Mus musculus Enox1 – Ecto-NOX disulfide-thiol exchanger 1

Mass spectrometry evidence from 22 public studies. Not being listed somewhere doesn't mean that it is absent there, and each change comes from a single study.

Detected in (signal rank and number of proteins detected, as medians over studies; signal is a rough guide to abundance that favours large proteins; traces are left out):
• pluripotent stem cells  #2200 of 7000 (1 study)
• embryonic stem cells  #3000 of 5500 (10 studies, middle half 2600 to 3300)
• striatum  #5400 of 8300 (2 studies, 4700 to 6100)
• brain  #6500 of 9700 (2 studies, 6200 to 6800)

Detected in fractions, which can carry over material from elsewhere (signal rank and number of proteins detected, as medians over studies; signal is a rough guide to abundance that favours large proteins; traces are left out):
• embryonic stem cells, chromatin  #890 of 3500 (3 studies, 840 to 1100)

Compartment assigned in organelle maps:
• nucleus, non-chromatin (UniProt gives cell membrane and secreted)  E14TG2a cells

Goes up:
• 24 h of epiblast-like cell induction vs untreated — mouse embryonic stem cells (E14TG2a) differentiated towards epiblast-like cells — 52-fold (n=4)
• 48 h of epiblast-like cell induction vs untreated — mouse embryonic stem cells (E14TG2a) differentiated towards epiblast-like cells — 9.3-fold (n=4)
• serum/LIF steady state vs 2iL ground state — mouse E14Tg2a embryonic stem cells — quantified only in SL steady state (n=3)
• epiblast-like stem cells (72 h) vs 2iL ground state — mouse E14Tg2a embryonic stem cells — quantified only in EpiLSC (n=3)
• 2iL to serum/LIF for 1 day vs 2iL — mouse E14Tg2a embryonic stem cells — quantified only in SL day 1 (n=3)
• 2iL to serum/LIF for 3 days vs 2iL — mouse E14Tg2a embryonic stem cells — quantified only in SL day 3 (n=3); this study has 2 more such comparisons

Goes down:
• 2i + LIF medium vs serum + LIF medium — 46C mouse embryonic stem cells — 4-fold (n=2)
• 72 h vs 0 h — mouse embryonic stem cell-derived gastruloids — 1.9-fold (n=3)
• 96 h vs 0 h — mouse embryonic stem cell-derived gastruloids — quantified only in 0 h (n=3)
• 120 h vs 0 h — mouse embryonic stem cell-derived gastruloids — quantified only in 0 h (n=3)

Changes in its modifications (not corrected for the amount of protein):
• S403 phosphorylation (Q8BHR2): dexamethasone vs untreated, both insulin-stimulated — mouse 3T3-L1 adipocytes differentiated in culture — 14-fold lower (n=4)
• S403 phosphorylation (Q8BHR2): TNF vs untreated, both insulin-stimulated — mouse 3T3-L1 adipocytes differentiated in culture — 1.7-fold lower (n=4)
• S403 phosphorylation (Q8BHR2): TNF vs untreated, both unstimulated — mouse 3T3-L1 adipocytes differentiated in culture — 1.6-fold lower (n=4)
• S403 phosphorylation (Q8BHR2): pilocarpine-induced status epilepticus vs mock treatment, both 4 h after, diazepam given to both — hippocampus of adult male C57BL/6N mice — 2-fold lower (n=4)